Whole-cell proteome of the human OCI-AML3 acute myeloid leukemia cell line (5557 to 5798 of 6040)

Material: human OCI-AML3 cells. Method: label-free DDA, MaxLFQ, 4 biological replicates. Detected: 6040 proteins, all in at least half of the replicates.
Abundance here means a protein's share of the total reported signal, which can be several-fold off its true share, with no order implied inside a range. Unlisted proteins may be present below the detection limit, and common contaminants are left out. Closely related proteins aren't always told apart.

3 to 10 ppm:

| Gene name | Protein name |
| --- | --- |
| ABRAXAS1 | BRCA1-A complex subunit Abraxas 1 |
| ADAM15 | Disintegrin and metalloproteinase domain-containing protein 15 |
| AGPAT2 | 1-acyl-sn-glycerol-3-phosphate acyltransferase beta |
| ALG9 | Alpha-1,2-mannosyltransferase ALG9 |
| ALKBH3 | Alpha-ketoglutarate-dependent dioxygenase alkB homolog 3 |
| AMDHD2 | N-acetylglucosamine-6-phosphate deacetylase |
| ANKRD16 | Ankyrin repeat domain-containing protein 16 |
| AP5B1 | AP-5 complex subunit beta-1 |
| APBB1 | Amyloid beta precursor protein binding family B member 1 |
| APP | Amyloid-beta precursor protein |
| ARHGAP11A | Rho GTPase-activating protein 11A |
| ARHGAP12 | Rho GTPase-activating protein 12 |
| ASB6 | Ankyrin repeat and SOCS box protein 6 |
| ATF6B | Cyclic AMP-dependent transcription factor ATF-6 beta |
| ATP6V0C | V-type proton ATPase 16 kDa proteolipid subunit c |
| ATR | Serine/threonine-protein kinase ATR |
| BNIP3L | BCL2/adenovirus E1B 19 kDa protein-interacting protein 3-like |
| CARD16 | Caspase recruitment domain-containing protein 16 |
| CASP9 | Caspase-9 |
| CDC42SE2 | CDC42 small effector protein 2 |
| CEMIP2 | Cell surface hyaluronidase CEMIP2 |
| CENPQ | Centromere protein Q |
| CENPT | Centromere protein T |
| CEP135 | Centrosomal protein of 135 kDa |
| CEP76 | Centrosomal protein of 76 kDa |
| CHSY1 | Chondroitin sulfate synthase 1 |
| CLCN3 | H(+)/Cl(-) exchange transporter 3 |
| CLDND1 | Claudin domain-containing protein 1 |
| CNOT8 | CCR4-NOT transcription complex subunit 8 |
| CNPY4 | Protein canopy homolog 4 |
| COL1A1 | Collagen alpha-1(I) chain |
| CRTC1 | CREB-regulated transcription coactivator 1 |
| CTH | Cystathionine gamma-lyase |
| CXCR2 | C-X-C chemokine receptor type 2 |
| DIP2A | Disco-interacting protein 2 homolog A |
| DNAAF2 | Protein kintoun |
| DST | Dystonin |
| DTL | Denticleless protein homolog |
| DTWD1 | tRNA-uridine aminocarboxypropyltransferase 1 |
| DUS2 | tRNA-dihydrouridine(20) synthase [NAD(P)+]-like |
| DVL3 | Segment polarity protein dishevelled homolog DVL-3 |
| ECM1 | Extracellular matrix protein 1 |
| ECT2 | Protein ECT2 |
| EDRF1 | Erythroid differentiation-related factor 1 |
| ERICH1 | Glutamate-rich protein 1 |
| ERMP1 | Endoplasmic reticulum metallopeptidase 1 |
| FAM118A | Protein FAM118A |
| FANCA | Fanconi anemia group A protein |
| FBXL12 | F-box/LRR-repeat protein 12 |
| FBXL19 | F-box/LRR-repeat protein 19 |
| FBXL20 | F-box/LRR-repeat protein 20 |
| FBXO45 | F-box/SPRY domain-containing protein 1 |
| FCHO1 | F-BAR domain only protein 1 |
| FIGNL1 | Fidgetin-like protein 1 |
| GAN | Gigaxonin |
| GATAD1 | GATA zinc finger domain-containing protein 1 |
| GBP1 | Guanylate-binding protein 1 |
| GDAP1 | Ganglioside-induced differentiation-associated protein 1 |
| GDAP2 | Ganglioside-induced differentiation-associated protein 2 |
| GNA15 | Guanine nucleotide-binding protein subunit alpha-15 |
| GORAB | RAB6-interacting golgin |
| GPX7 | Glutathione peroxidase 7 |
| GTPBP8 | GTP-binding protein 8 |
| H7C417 | CRAL-TRIO domain-containing protein |
| HAUS2 | HAUS augmin-like complex subunit 2 |
| HIGD1A | HIG1 domain family member 1A, mitochondrial |
| HJURP | Holliday junction recognition protein |
| HMGXB4 | HMG domain-containing protein 4 |
| HPS5 | BLOC-2 complex member HPS5 |
| IFITM2 | Interferon-induced transmembrane protein 2 |
| IGFBP2 | Insulin-like growth factor-binding protein 2 |
| IL16 | Pro-interleukin-16 |
| IL1RAP | Interleukin-1 receptor accessory protein |
| INPP5K | Inositol polyphosphate 5-phosphatase K |
| IP6K1 | Inositol hexakisphosphate kinase 1 |
| ITGA1 | Integrin alpha-1 |
| KALRN | Kalirin |
| KANSL2 | KAT8 regulatory NSL complex subunit 2 |
| KBTBD4 | Kelch repeat and BTB domain-containing protein 4 |
| KDM1B | Lysine-specific histone demethylase 2 |
| LETMD1 | LETM1 domain-containing protein 1 |
| LHPP | Phospholysine phosphohistidine inorganic pyrophosphate phosphatase |
| LIG4 | DNA ligase 4 |
| LRP1 | Prolow-density lipoprotein receptor-related protein 1 |
| LRRC8A | Volume-regulated anion channel subunit LRRC8A |
| LTBR | Tumor necrosis factor receptor superfamily member 3 |
| MACROH2A2 | Core histone macro-H2A.2 |
| MAP1A | Microtubule-associated protein 1A |
| MAP3K2 | Mitogen-activated protein kinase kinase kinase 2 |
| MBIP | MAP3K12-binding inhibitory protein 1 |
| MBP | Myelin basic protein |
| MED31 | Mediator of RNA polymerase II transcription subunit 31 |
| MFN1 | Mitofusin-1 |
| MID1IP1 | Mid1-interacting protein 1 |
| MPC2 | Mitochondrial pyruvate carrier 2 |
| MPLKIP | M-phase-specific PLK1-interacting protein |
| MPZL1 | Myelin protein zero-like protein 1 |
| MTERF4 | Transcription termination factor 4, mitochondrial |
| MTG2 | Mitochondrial ribosome-associated GTPase 2 |
| MTMR10 | Myotubularin-related protein 10 |
| MTMR2 | Phosphatidylinositol-3,5-bisphosphate 3-phosphatase MTMR2 |
| MTX3 | Metaxin-3 |
| MX2 | Interferon-induced GTP-binding protein Mx2 |
| NANP | N-acylneuraminate-9-phosphatase |
| NCOA4 | Nuclear receptor coactivator 4 |
| NCOA6 | Nuclear receptor coactivator 6 |
| NCR3LG1 | Natural cytotoxicity triggering receptor 3 ligand 1 |
| NDUFAF6 | NADH dehydrogenase (ubiquinone) complex I, assembly factor 6 |
| NECTIN1 | Nectin-1 |
| NFIX | Nuclear factor 1 X-type |
| NFXL1 | NF-X1-type zinc finger protein NFXL1 |
| NHEJ1 | Non-homologous end-joining factor 1 |
| NIN | Ninein |
| NQO1 | NAD(P)H dehydrogenase [quinone] 1 |
| OCLN | Occludin |
| OGFOD3 | 2-oxoglutarate and iron-dependent oxygenase domain-containing protein 3 |
| ORC6 | Origin recognition complex subunit 6 |
| PARD3 | Partitioning defective 3 homolog |
| PATJ | InaD-like protein |
| PCYOX1L | Prenylcysteine oxidase 1-like |
| PDZD8 | PDZ domain-containing protein 8 |
| PECR | Peroxisomal trans-2-enoyl-CoA reductase |
| PEX1 | Peroxisomal ATPase PEX1 |
| PGS1 | CDP-diacylglycerol--glycerol-3-phosphate 3-phosphatidyltransferase, mitochondrial |
| PHC3 | Polyhomeotic-like protein 3 |
| PI4K2B | Phosphatidylinositol 4-kinase type 2-beta |
| PIK3R5 | Phosphoinositide 3-kinase regulatory subunit 5 |
| PKN2 | Serine/threonine-protein kinase N2 |
| PKNOX1 | Homeobox protein PKNOX1 |
| PODXL | Podocalyxin |
| POLR1H | DNA-directed RNA polymerase I subunit RPA12 |
| PRKAR1B | cAMP-dependent protein kinase type I-beta regulatory subunit |
| R3HCC1 | R3H and coiled-coil domain-containing protein 1 |
| RAD54B | DNA repair and recombination protein RAD54B |
| RARA | Retinoic acid receptor alpha |
| RBKS | Ribokinase |
| RBMXL1 | RNA binding motif protein, X-linked-like-1 |
| RBPMS2 | RNA-binding protein with multiple splicing 2 |
| RFXANK | DNA-binding protein RFXANK |
| RNF7 | RING-box protein 2 |
| RNPC3 | RNA-binding region-containing protein 3 |
| RPL22L1 | Ribosomal protein eL22-like |
| RPS6KB2 | Ribosomal protein S6 kinase beta-2 |
| RUNX3 | Runt-related transcription factor 3 |
| SAMSN1 | SAM domain-containing protein SAMSN-1 |
| SCLT1 | Sodium channel and clathrin linker 1 |
| SCYL3 | Protein-associating with the carboxyl-terminal domain of ezrin |
| SETMAR | Histone-lysine N-methyltransferase SETMAR |
| SH3BP2 | SH3 domain-binding protein 2 |
| SLC12A6 | Solute carrier family 12 member 6 |
| SLC25A10 | Mitochondrial dicarboxylate carrier |
| SLC27A1 | Long-chain fatty acid transport protein 1 |
| SLC30A9 | Proton-coupled zinc antiporter SLC30A9, mitochondrial |
| SNX30 | Sorting nexin-30 |
| SPRY2 | Protein sprouty homolog 2 |
| SPRY4 | Protein sprouty homolog 4 |
| SSBP4 | Single-stranded DNA-binding protein 4 |
| SSNA1 | Microtubule nucleation factor SSNA1 |
| STAMBPL1 | AMSH-like protease |
| SUDS3 | Sin3 histone deacetylase corepressor complex component SDS3 |
| TAB2 | TGF-beta-activated kinase 1 and MAP3K7-binding protein 2 |
| TBC1D17 | TBC1 domain family member 17 |
| TCF12 | Transcription factor 12 |
| TENT2 | Poly(A) RNA polymerase GLD2 |
| TLR9 | Toll-like receptor 9 |
| TM2D3 | TM2 domain-containing protein 3 |
| TNRC18 | Trinucleotide repeat-containing gene 18 protein |
| TNRC6C | Trinucleotide repeat-containing gene 6C protein |
| TNS1 | Tensin-1 |
| TOMM6 | Mitochondrial import receptor subunit TOM6 homolog |
| TPRG1L | Tumor protein p63-regulated gene 1-like protein |
| TRAF6 | TNF receptor-associated factor 6 |
| UBE2F | NEDD8-conjugating enzyme UBE2F |
| UEVLD | Ubiquitin-conjugating enzyme E2 variant 3 |
| USF2 | Upstream stimulatory factor 2 |
| USP40 | Ubiquitin carboxyl-terminal hydrolase 40 |
| WDR83 | WD repeat domain-containing protein 83 |
| WRAP53 | Telomerase Cajal body protein 1 |
| YAF2 | YY1-associated factor 2 |
| YIF1B | Protein YIF1B |
| ZBTB14 | Zinc finger and BTB domain-containing protein 14 |
| ZFYVE1 | Zinc finger FYVE domain-containing protein 1 |
| ZNF195 | Zinc finger protein 195 |
| ZNF430 | Zinc finger protein 430 |
| ZNF668 | Zinc finger protein 668 |
| ZNRF2 | E3 ubiquitin-protein ligase ZNRF2 |
| ZYG11B | Protein zyg-11 homolog B |

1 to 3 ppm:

| Gene name | Name |
| --- | --- |
| AKT1S1 | Proline-rich AKT1 substrate 1 |
| AOAH | Acyloxyacyl hydrolase |
| ARL13B | ADP-ribosylation factor-like protein 13B |
| ATN1 | Atrophin-1 |
| COG8 | Conserved oligomeric Golgi complex subunit 8 |
| CRCP | DNA-directed RNA polymerase III subunit RPC9 |
| DAPK1 | Death-associated protein kinase 1 |
| EPDR1 | Mammalian ependymin-related protein 1 |
| ERAP2 | Endoplasmic reticulum aminopeptidase 2 |
| FAAP100 | Fanconi anemia core complex-associated protein 100 |
| FAM120C | Constitutive coactivator of PPAR-gamma-like protein 2 |
| FAM3A | Protein FAM3A |
| FBRSL1 | Fibrosin-1-like protein |
| GRAMD1A | Protein Aster-A |
| HEMK2 | Methyltransferase HEMK2 |
| HLCS | Biotin--protein ligase |
| HRAS | GTPase HRas |
| JMJD4 | 2-oxoglutarate and iron-dependent oxygenase JMJD4 |
| KRIT1 | Krev interaction trapped protein 1 |
| KYAT1 | Kynurenine--oxoglutarate transaminase 1 |
| MAD2L1BP | MAD2L1-binding protein |
| MAPK9 | Mitogen-activated protein kinase 9 |
| METTL5 | rRNA N(6)-adenosine-methyltransferase METTL5 |
| MITD1 | MIT domain-containing protein 1 |
| MMS22L | Protein MMS22-like |
| MZT1 | Mitotic-spindle organizing protein 1 |
| NECTIN2 | Nectin-2 |
| OBSL1 | Obscurin-like protein 1 |
| PAGR1 | PAXIP1-associated glutamate-rich protein 1 |
| POLR2K | DNA-directed RNA polymerases I, II, and III subunit RPABC4 |
| PRMT9 | Protein arginine N-methyltransferase 9 |
| QPCTL | Glutaminyl-peptide cyclotransferase-like protein |
| RAD51C | DNA repair protein RAD51 homolog 3 |
| RANBP6 | Ran-binding protein 6 |
| RTN2 | Reticulon-2 |
| RYBP | RING1 and YY1-binding protein |
| SIRT1 | NAD-dependent protein deacetylase sirtuin-1 |
| SLC16A7 | Monocarboxylate transporter 2 |
| STXBP5 | Syntaxin-binding protein 5 |
| SURF1 | Surfeit locus protein 1 |
| TBC1D22B | TBC1 domain family member 22B |
| TEX30 | Testis-expressed protein 30 |
| THEM4 | Acyl-coenzyme A thioesterase THEM4 |
| TSC22D2 | TSC22 domain family protein 2 |
| TSPAN4 | Tetraspanin-4 |
| TUBGCP5 | Gamma-tubulin complex component 5 |
| TUT4 | Terminal uridylyltransferase 4 |
| UGCG | Ceramide glucosyltransferase |
| VAV3 | Guanine nucleotide exchange factor VAV3 |
| WDCP | WD repeat and coiled-coil-containing protein |
| WDR41 | WD repeat-containing protein 41 |
| WDTC1 | WD and tetratricopeptide repeats protein 1 |
| YIPF3 | Protein YIPF3 |
| ZNF292 | Zinc finger protein 292 |
| ZNF362 | Zinc finger protein 362 |